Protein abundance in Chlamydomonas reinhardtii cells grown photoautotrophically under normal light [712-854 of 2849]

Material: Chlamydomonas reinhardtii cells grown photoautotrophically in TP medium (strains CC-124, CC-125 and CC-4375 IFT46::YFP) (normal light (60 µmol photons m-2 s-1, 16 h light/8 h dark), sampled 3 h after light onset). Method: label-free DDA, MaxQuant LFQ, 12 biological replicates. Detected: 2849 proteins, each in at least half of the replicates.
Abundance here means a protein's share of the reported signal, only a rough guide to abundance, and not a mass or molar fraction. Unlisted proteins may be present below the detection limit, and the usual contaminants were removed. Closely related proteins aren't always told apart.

Lipase Domain Flagellar Associated Protein 12___(1 of 1) 3.1.1.34//3.1.1.79 - Lipoprotein lipase / Diglyceride lipase // Hormone-sensitive lipase / HSL (FAP12) [CHLRE_09g390615v5]: 0.016%; 1-deoxy-D-xylulose 5-phosphate synthase, chloroplast precursor___(1 of 1) 2.2.1.7 - 1-deoxy-D-xylulose-5-phosphate synthase / DXP-synthase (DXS1) [Cre07.g356350.t1.1]: 0.016%; Large ribosomal subunit protein bL20c (rpl20) [P26565]: 0.016%; Adenylosuccinate lyase___(1 of 1) K01756 - adenylosuccinate lyase (purB, ADSL) (PURB) [CHLRE_13g565450v5]: 0.016%; NADH:ubiquinone oxidoreductase 51 kDa subunit___(1 of 1) K03942 - NADH dehydrogenase (ubiquinone) flavoprotein 1 (NDUFV1) (NUO6) [CHLRE_10g422600v5]: 0.016%; Chorismate synthase___(1 of 1) 4.2.3.5 - Chorismate synthase / 5-enolpyruvylshikimate-3-phosphate phospholyase (CHLRE_03g145747v5): 0.016%; Conserved in the Green Lineage___(1 of 1) PTHR33222//PTHR33222:SF4 - FAMILY NOT NAMED // PROTEIN CURVATURE THYLAKOID 1A, CHLOROPLASTIC (CGL129) [CHLRE_05g233950v5]: 0.016%; Phosphoenolpyruvate carboxylase___(1 of 2) K01595 - phosphoenolpyruvate carboxylase (ppc) (PEPC2) [CHLRE_03g171950v5]: 0.016%; (1 of 1) PF11317 - Protein of unknown function (DUF3119) (DUF3119) (CHLRE_07g323600v5): 0.016%, seen in 11 of 12; E2 Ubiquitin conjugating enzyme___(1 of 1) K10580 - ubiquitin-conjugating enzyme E2 N (UBE2N, BLU, UBC13) (UBC11) [CHLRE_01g026600v5]: 0.016%; Importin subunit alpha (CHLRE_04g215850v5): 0.016%; (1 of 2) K17279 - receptor expression-enhancing protein 5/6 (REEP5_6) (CHLRE_17g696850v5): 0.016%; (1 of 1) PTHR11451:SF37 - PROTEIN EARS-1 (CHLRE_11g467547v5): 0.016%.
Conserved in the Green Lineage (CGL59) [CHLRE_06g280650v5]: 0.016%; CR074 protein (ANK22) [CHLRE_03g173350v5]: 0.016%; ribose-phosphate diphosphokinase (CHLRE_09g394550v5): 0.015%; Histone H1___(1 of 3) K11275 - histone H1/5 (H1_5) (HON3) [Cre06.g275900.t1.2]: 0.015%, seen in 10 of 12; Dihydrodipicolinate synthase___(1 of 1) 4.3.3.7 - 4-hydroxy-tetrahydrodipicolinate synthase / Dihydrodipicolinate synthetase (DPS1) [CHLRE_02g107300v5]: 0.015%; SEC61-gamma subunit of ER translocon___(1 of 1) K07342 - protein transport protein SEC61 subunit gamma and related proteins (SEC61G, SSS1, secE) (SEC61G) [Cre16.g680230.t1.1]: 0.015%, seen in 9 of 12; Succinate dehydrogenase subunit b560___(1 of 1) K00236 - succinate dehydrogenase (ubiquinone) cytochrome b560 subunit (SDHC, SDH3) (SDH3) [CHLRE_01g020350v5]: 0.015%, seen in 11 of 12; Beta subunit of COP-I complex___(1 of 1) K17301 - coatomer, subunit beta (COPB1, SEC26) (COPB1) [CHLRE_04g217921v5]: 0.015%; WD-Repeat Intermediate Chain of Dynein 1b___(1 of 2) PTHR12442//PTHR12442:SF26 - DYNEIN INTERMEDIATE CHAIN // WD REPEAT-CONTAINING PROTEIN 34 (DIC5) [Cre02.g110950.t1.1]: 0.015%, seen in 6 of 12; Eukaryotic translation initiation factor 3, subunit H___(1 of 1) K03247 - translation initiation factor 3 subunit H (EIF3H) (EIF3H) [CHLRE_16g676314v5]: 0.015%; RNA-binding protein C3, CELF family, subunit of CHLAMY1___(1 of 2) K13207 - CUG-BP- and ETR3-like factor (CUGBP, BRUNOL, CELF) (CRB3) [CHLRE_03g177200v5]: 0.015%; Conserved Protein with Putative intracellular protease/amidase domain___(1 of 2) 4.2.1.130 - D-lactate dehydratase / Glyoxylase III (CHLRE_01g004950v5): 0.015%; N-5-phosphoribosyl-ATP transferase___(1 of 1) 2.4.2.17 - ATP phosphoribosyltransferase / Phosphoribosyl-ATP pyrophosphorylase (HIS1) [CHLRE_09g410650v5]: 0.015%.
Vacuolar ATP synthase subunit D___(1 of 1) K02149 - V-type H+-transporting ATPase subunit D (ATPeV1D, ATP6M) (ATPVD2) [CHLRE_09g405050v5]: 0.015%; ODA5-Associated Adenylate Kinase___(1 of 1) PTHR23359//PTHR23359:SF70 - NUCLEOTIDE KINASE // ADENYLATE KINASE-1, ISOFORM B (DAAK1) [CHLRE_01g029750v5]: 0.015%; Heat shock protein 90B___(1 of 1) PTHR11528:SF45 - ENDOPLASMIN HOMOLOG (HSP90B) [Cre02.g080650.t1.2]: 0.015%; Prohibitin___(1 of 1) K17081 - prohibitin 2 (PHB2) (PHB1) [CHLRE_02g088000v5]: 0.015%; Phosphoenolpyruvate carboxykinase___(1 of 1) 4.1.1.49 (PCK1) [CHLRE_02g141400v5]: 0.015%; thylakoid flavodiiron protein___(1 of 2) 1.5.3.22 - Coenzyme F420H(2) oxidase (FLVA) [CHLRE_12g531900v5]: 0.015%; Aspartyl-tRNA synthetase___(1 of 1) PTHR22594//PTHR22594:SF33 - ASPARTYL/LYSYL-TRNA SYNTHETASE // ASPARTATE--TRNA LIGASE, CYTOPLASMIC (TSD2) [CHLRE_06g279150v5]: 0.015%; (1 of 2) K14944 - RNA-binding protein Nova (NOVA) (CHLRE_16g672750v5): 0.015%; //unknown protein// (CHLRE_10g418450v5): 0.015%, seen in 10 of 12; Phosphoprotein phosphatase 2C-related___(1 of 14) KOG0698 - Serine/threonine protein phosphatase (CHLRE_08g365632v5): 0.015%; Cobalamin-independent methionine synthase___(1 of 1) 2.1.1.13 - Methionine synthase / Vitamin B12 methyltransferase (METH) [CHLRE_06g250902v5]: 0.015%; TruB family RNA pseudouridine synthase___(1 of 1) K11131 - H/ACA ribonucleoprotein complex subunit 4 (DKC1, NOLA4, CBF5) (PUS21) [CHLRE_03g172950v5]: 0.015%; (1 of 25) PF00293 - NUDIX domain (NUDIX) (CHLRE_12g551800v5): 0.015%.
Glutaredoxin, CPYC type___(1 of 2) K03676 - glutaredoxin 3 (grxC, GLRX, GLRX2) (GRX1) [CHLRE_12g513750v5]: 0.015%; GPR1/FUN34/YaaH family membrane protein___(1 of 5) PTHR30178 - INNER MEMBRANE PROTEIN YAAH (CHLRE_17g702950v5): 0.015%, seen in 8 of 12; Hydroxyproline-rich Flagellar Associated Protein137___(1 of 5) PTHR16631:SF9 - GLUCAN 1,3-BETA-GLUCOSIDASE (FAP137) [CHLRE_16g693600v5]: 0.015%; FDH2 [CHLRE_12g543350v5]: 0.015%; Small nuclear ribonucleoprotein SmD2___(1 of 1) K11096 - small nuclear ribonucleoprotein D2 (SNRPD2, SMD2) (SMP4) [CHLRE_10g453450v5]: 0.015%; Chloroplast ribosomal protein L31___(1 of 1) K02909 - large subunit ribosomal protein L31 (RP-L31, rpmE) (PRPL31) [CHLRE_08g365400v5]: 0.015%; organellar class II (G, H, P and S) aminoacyl tRNA synthetase___(1 of 1) PTHR11451//PTHR11451:SF6 - TRNA SYNTHETASE-RELATED // SUBFAMILY NOT NAMED (PRORS1) [CHLRE_09g406200v5]: 0.015%; Threonyl-tRNA synthetase___(1 of 1) PTHR11451:SF5 - THREONINE--TRNA LIGASE 1, CYTOPLASMIC-RELATED (TST1) [CHLRE_06g273300v5]: 0.015%; (1 of 2) PF07452 - CHRD domain (CHRD) (CHLRE_12g533150v5): 0.015%, seen in 9 of 12; Similar to Golgi apparatus protein 1___(1 of 4) K06816 - golgi apparatus protein 1 (GLG1, ESL1) (CHLRE_12g503500v5): 0.015%, seen in 10 of 12; Pyridoxamine 5-phosphate oxidase-like protein___(1 of 1) PTHR13343//PTHR13343:SF4 - CREG1 PROTEIN // SUBFAMILY NOT NAMED (CHLRE_02g098250v5): 0.015%; GST2 [CHLRE_16g682725v5]: 0.015%; Low-CO2 inducible protein___(1 of 1) PTHR24067//PTHR24067:SF41//PTHR31356 - UBIQUITIN-CONJUGATING ENZYME E2 // AKT-INTERACTING PROTEIN // FAMILY NOT NAMED (LCI2) [CHLRE_16g673001v5]: 0.015%.
//unknown protein// (CHLRE_07g349350v5): 0.015%; Eukaryotic translation initiation factor 1A, eIF-1A___(1 of 1) K03236 - translation initiation factor 1A (EIF1A) (EIF1A) [CHLRE_02g103550v5]: 0.015%; Histidinol dehydrogenase___(1 of 1) 1.1.1.23 - Histidinol dehydrogenase (HDH1) [CHLRE_02g077350v5]: 0.015%; (1 of 1) KOG3416 - Predicted nucleic acid binding protein (CHLRE_03g208000v5): 0.015%; (1 of 4) K06816 - golgi apparatus protein 1 (GLG1, ESL1) (CHLRE_12g512000v5): 0.015%; Translation elongation factor Tu family protein___(1 of 1) K02358 - elongation factor Tu (tuf, TUFM) (EFG8) [CHLRE_06g259150v5]: 0.015%; (1 of 1) PF12481 - Aluminium induced protein (DUF3700) (CHLRE_16g680700v5): 0.015%; Spermine synthase___(1 of 1) K18787 - thermospermine synthase (ACL5) (SPS1) [Cre06.g251500.t1.2]: 0.014%; Intraflagellar transport protein 52___(1 of 1) PTHR12969 - NGD5/OSM-6/IFT52 (IFT52) [CHLRE_04g219250v5]: 0.014%; (1 of 3) PF03703 - Bacterial PH domain (bPH_2) (CHLRE_08g358540v5): 0.014%; Adenylate/guanylate kinase-like Flagellar Associated Protein 42___(1 of 1) PTHR23359//PTHR23359:SF92 - NUCLEOTIDE KINASE // SUBFAMILY NOT NAMED (FAP42) [CHLRE_12g519950v5]: 0.014%, seen in 10 of 12; Mitochondrial F1F0 ATP synthase epsilon subunit___(1 of 1) K02135 - F-type H+-transporting ATPase subunit epsilon (ATPeF1E, ATP5E, ATP15) (ATP15) [CHLRE_10g420700v5]: 0.014%; Phophomannomutase___(1 of 1) K17497 - phosphomannomutase (PMM) (PMM) [CHLRE_14g626900v5]: 0.014%.
//unknown protein// (CHLRE_01g001100v5): 0.014%; Alpha-amylase___(1 of 1) PTHR10357//PTHR10357:SF118 - ALPHA-AMYLASE // ALPHA-AMYLASE 2-RELATED (AMYA2) [CHLRE_08g362450v5]: 0.014%; Similar to Putative Serine Protease___(1 of 1) K14648 - poly(U)-specific endoribonuclease (ENDOU, PP11) (CHLRE_14g631900v5): 0.014%; Cytoplasmic Dynein 1b Heavy Chain___(1 of 1) K10414 - dynein heavy chain 2, cytosolic (DYNC2H, DNCH2) (DHC1B) [CHLRE_06g250300v5]: 0.014%; (1 of 1) K03035 - 26S proteasome regulatory subunit N5 (PSMD12, RPN5) (CHLRE_14g632775v5): 0.014%; Magnesium chelatase subunit H___(1 of 1) PTHR23304//PTHR23304:SF115 - SPOT2-RELATED // MAGNESIUM-CHELATASE SUBUNIT CHLH, CHLOROPLASTIC (CHLH1) [CHLRE_07g325500v5]: 0.014%; (1 of 1) PTHR11216//PTHR11216:SF61 - EH DOMAIN // GH06923P (CHLRE_06g304800v5): 0.014%; NADH:ubiquinone oxidoreductase subunit 10___(1 of 1) K03940 - NADH dehydrogenase (ubiquinone) Fe-S protein 7 (NDUFS7) (NUO10) [CHLRE_12g492300v5]: 0.014%; Putative RNA binding protein with S1 domain___(1 of 2) PTHR23270 - PROGRAMMED CELL DEATH PROTEIN 11 PRE-RRNA PROCESSING PROTEIN RRP5 (CGL43) [CHLRE_03g148950v5]: 0.014%; GRX6 [CHLRE_01g047800v5]: 0.014%; Spermidine synthase___(1 of 1) K00797 - spermidine synthase (speE, SRM) (SPD1) [CHLRE_12g558450v5]: 0.014%; (1 of 1) PTHR16254:SF13 - K(+) EFFLUX ANTIPORTER 1, CHLOROPLASTIC-RELATED (CHLRE_04g220200v5): 0.014%; E3 ubiquitin ligase___(1 of 1) K03094 - S-phase kinase-associated protein 1 (SKP1, CBF3D) (SKP1) [CHLRE_12g501200v5]: 0.014%, seen in 11 of 12.
Dynamin-related GTPase (CHLRE_05g245950v5): 0.014%; (1 of 4) 3.6.3.16 - Arsenite-transporting ATPase / Arsenite-translocating ATPase (CHLRE_05g245158v5): 0.014%; Phenylalanyl-tRNA synthetase___(1 of 1) PTHR11538//PTHR11538:SF41 - PHENYLALANYL-TRNA SYNTHETASE // PHENYLALANINE--TRNA LIGASE, MITOCHONDRIAL (TSF2) [CHLRE_02g079600v5]: 0.014%; thylakoid NADH dehydrogenase___(1 of 3) K17871 - NADH:ubiquinone reductase (non-electrogenic) (ndh1) (NDA2) [CHLRE_19g750547v5]: 0.014%; //unknown protein// (CHLRE_07g334900v5): 0.014%; Zeta-carotene desaturase___(1 of 1) 1.3.5.6 - 9,9-di-cis-zeta-carotene desaturase / Zeta-carotene desaturase (ZDS1) [CHLRE_07g314150v5]: 0.014%; Adenosine 5-phosphosulfate kinase___(1 of 1) 2.7.1.25 - Adenylyl-sulfate kinase / APS kinase (APK1) [CHLRE_16g677500v5]: 0.014%; low CO2 and stress-induced one-helix protein (OHP2) [CHLRE_06g251150v5]: 0.014%; Calmodulin-like protein___(1 of 61) PF13499 - EF-hand domain pair (EF-hand_7) (CAM3) [CHLRE_01g016300v5]: 0.014%; Small nuclear ribonucleoprotein SmE___(1 of 1) K11097 - small nuclear ribonucleoprotein E (SNRPE, SME) (SMP3) [CHLRE_08g385200v5]: 0.014%; ATP-dependent Clp protease proteolytic subunit (clpP) [P42380]: 0.013%; //unknown protein// (CHLRE_03g145507v5): 0.013%; (1 of 1) PTHR10766//PTHR10766:SF37 - TRANSMEMBRANE 9 SUPERFAMILY PROTEIN // ENDOMEMBRANE PROTEIN 70 FAMILY PROTEIN (CHLRE_10g439850v5): 0.013%.
Plastidic ADP/ATP translocase___(1 of 3) K03301 - ATP:ADP antiporter, AAA family (TC.AAA) (AAA2) [CHLRE_13g581400v5]: 0.013%, seen in 6 of 12; Gamma carbonic anhydrase___(1 of 1) PTHR13061//PTHR13061:SF7 - DYNACTIN SUBUNIT P25 // SUBFAMILY NOT NAMED (CAG1) [CHLRE_12g516450v5]: 0.013%, seen in 11 of 12; Translation elongation factor Tu family protein___(1 of 1) K03267 - peptide chain release factor subunit 3 (ERF3, GSPT) (EFG3) [CHLRE_06g284750v5]: 0.013%; Peptidyl-prolyl cis-trans isomerase, FKBP-type___(1 of 14) KOG0544 - FKBP-type peptidyl-prolyl cis-trans isomerase (FKB16-5) [CHLRE_16g675500v5]: 0.013%; PRMT2 [CHLRE_12g558100v5]: 0.013%; //unknown protein// (CHLRE_07g349200v5): 0.013%; Translation initiation protein___(1 of 1) K03113 - translation initiation factor 1 (EIF1, SUI1) (SUI1A) [CHLRE_06g298100v5]: 0.013%; Uncharacterized protein (CHLRE_16g696000v5): 0.013%; //unknown protein// (CHLRE_14g612800v5): 0.013%; (1 of 1) K15029 - translation initiation factor 3 subunit L (EIF3L) (CHLRE_17g697450v5): 0.013%; Methylcrotonoyl-CoA carboxylase alpha subunit___(1 of 2) 6.4.1.4 - Methylcrotonoyl-CoA carboxylase / Methylcrotonyl-CoA carboxylase (CHLRE_06g278098v5): 0.013%; Aldehyde dehydrogenase___(1 of 1) K00128 - aldehyde dehydrogenase (NAD+) (E1.2.1.3) (ALD5) [CHLRE_12g500150v5]: 0.013%, seen in 8 of 12; Phosphoprotein phosphatase 2C-related___(1 of 3) K17499 - protein phosphatase 1G (CHLRE_09g410600v5): 0.013%.
Threonyl-tRNA synthetase___(1 of 1) PTHR11451//PTHR11451:SF32 - TRNA SYNTHETASE-RELATED // THREONYL-TRNA SYNTHETASE / THREONINE--TRNA LIGASE-RELATED (TST2) [CHLRE_10g421600v5]: 0.013%; (1 of 2) KOG4307 - RNA binding protein RBM12/SWAN (CHLRE_04g219950v5): 0.013%; Glucose-6-phosphate dehydrogenase___(1 of 1) PTHR23429:SF3 - GLUCOSE-6-PHOSPHATE 1-DEHYDROGENASE 2, CHLOROPLASTIC-RELATED (GLD2) [CHLRE_08g378150v5]: 0.013%; (1 of 1) K01969 - 3-methylcrotonyl-CoA carboxylase beta subunit (E6.4.1.4B) (CHLRE_03g181200v5): 0.013%; thioredoxin-related protein___(1 of 1) PTHR10438//PTHR10438:SF276 - THIOREDOXIN // THIOREDOXIN-LIKE PROTEIN CITRX, CHLOROPLASTIC (TRXz) [CHLRE_02g142800v5]: 0.013%; Pantothenate kinase___(1 of 1) 2.7.1.33 - Pantothenate kinase / Pantothenic acid kinase (COA1) [CHLRE_13g591400v5]: 0.013%, seen in 11 of 12; Uncharacterized protein (EIF3X) [CHLRE_06g308850v5]: 0.013%; Hydroxyproline-rich Flagellar Associated Protein 40___(1 of 5) PTHR16631:SF9 - GLUCAN 1,3-BETA-GLUCOSIDASE (FAP40) [CHLRE_16g693500v5]: 0.013%; 2-C-methyl-D-erythritol 2,4-cyclodiphosphate synthase___(1 of 1) 4.6.1.12 - 2-C-methyl-D-erythritol 2,4-cyclodiphosphate synthase / MECDP-synthase (MEC1) [CHLRE_12g503550v5]: 0.013%; Uncharacterized protein (CHLRE_03g182450v5): 0.013%; Serine/arginine-rich pre-mRNA splicing factor___(1 of 2) K12890 - splicing factor, arginine/serine-rich 1/9 (SFRS1_9) (SRS7) [CHLRE_06g278239v5]: 0.013%; Serine/threonine-protein kinase stt7, chloroplastic (STT7) [Q84V18]: 0.013%; T-complex protein 1, epsilon subunit___(1 of 1) K09497 - T-complex protein 1 subunit epsilon (CCT5) (CCT5) [CHLRE_03g156750v5]: 0.013%.
(1 of 2) PTHR24096:SF221 - PROTEIN ACS-13, ISOFORM C (CHLRE_03g182050v5): 0.013%; (1 of 1) PF02656//PF03105//PF09359 - Domain of unknown function (DUF202) (DUF202) // SPX domain (SPX) // VTC domain (VTC) (CHLRE_09g402775v5): 0.013%; S-isoprenylcysteine O-methyltransferase___(1 of 2) PTHR12714//PTHR12714:SF5 - PROTEIN-S ISOPRENYLCYSTEINE O-METHYLTRANSFERASE // SUBFAMILY NOT NAMED (TEF11) [CHLRE_03g145247v5]: 0.013%, seen in 11 of 12; T-complex protein 1, zeta subunit___(1 of 1) K09498 - T-complex protein 1 subunit zeta (CCT6) (CCT6) [CHLRE_09g397200v5]: 0.013%; Translocase of chloroplast 34 homolog, chloroplastic (TOC34) [A8HYJ1]: 0.013%; Nucleoside-triphosphatase RuvB-like protein___(1 of 1) K04499 - RuvB-like protein 1 (pontin 52) (RUVBL1, RVB1, INO80H) (CHLRE_09g414050v5): 0.013%; Tropine dehydrogenase/reductase___(1 of 1) 1.1.1.206 - Tropinone reductase I / Tropinone reductase (TDR1) [CHLRE_16g682100v5]: 0.013%; (1 of 1) 3.4.22.40 - Bleomycin hydrolase / Aminopeptidase C (Lactococcus lactis) (CHLRE_10g423300v5): 0.013%; (1 of 2) 5.5.1.6 - Chalcone isomerase / Chalcone--flavanone isomerase (CHLRE_01g007600v5): 0.013%; CTP synthase___(1 of 1) 6.3.4.2 - CTP synthase (glutamine hydrolyzing) / UTP--ammonia ligase (PYR7) [CHLRE_09g406050v5]: 0.013%; T-complex protein 1, beta subunit___(1 of 1) K09494 - T-complex protein 1 subunit beta (CCT2) (CCT2) [CHLRE_09g416750v5]: 0.013%; Microtubule nucleation factor SSNA1 (SSNA1) [Q9XF62]: 0.013%; Eukaryotic translation initiation factor 2, beta subunit___(1 of 1) K03238 - translation initiation factor 2 subunit 2 (EIF2S2) (EIF5B3) [CHLRE_12g531550v5]: 0.013%.
NADH:ubiquinone oxidoreductase 10 kDa subunit (NUOP1) [CHLRE_13g571150v5]: 0.013%; Serine/arginine-rich pre-mRNA splicing factor___(1 of 2) K12890 - splicing factor, arginine/serine-rich 1/9 (SFRS1_9) (SRS1) [CHLRE_01g026450v5]: 0.013%; Uncharacterized protein (CHLRE_17g698450v5): 0.013%; La protein___(1 of 1) K11090 - lupus La protein (LA, SSB) (LAL1) [CHLRE_17g724200v5]: 0.013%; Flavin-containing amine oxidase___(1 of 1) PTHR10742:SF287 - PROTEIN GLF-1 (AOF7) [CHLRE_12g560900v5]: 0.013%; Iron-sulfur cluster assembly protein___(1 of 1) K09015 - Fe-S cluster assembly protein SufD (sufD) (SUFD1) [CHLRE_12g513950v5]: 0.012%; Conserved in the Plant Lineage and Diatoms___(1 of 2) PTHR33471:SF5 - EXPRESSED PROTEIN (CPLD18) [CHLRE_08g379200v5]: 0.012%; //unknown protein// (CHLRE_06g259450v5): 0.012%; (1 of 1) K01945 - phosphoribosylamine--glycine ligase (purD) (CHLRE_18g749497v5): 0.012%; Flagellar Associated Protein 4___(1 of 1) PTHR11909//PTHR11909:SF154 - CASEIN KINASE-RELATED // PROTEIN KINASE FAMILY PROTEIN (FAP4) [CHLRE_12g549750v5]: 0.012%; Ras-related protein YPTC6 (YPTC6) [Q39572]: 0.012%; (1 of 1) PTHR31528//PTHR31528:SF1 - FAMILY NOT NAMED // PYRIMIDINE PRECURSOR BIOSYNTHESIS ENZYME THI11-RELATED (CHLRE_07g332450v5): 0.012%; NADH:ubiquinone oxidoreductase B14 subunit___(1 of 1) K03950 - NADH dehydrogenase (ubiquinone) 1 alpha subcomplex subunit 6 (NDUFA6) (NUOB14) [CHLRE_12g555250v5]: 0.012%.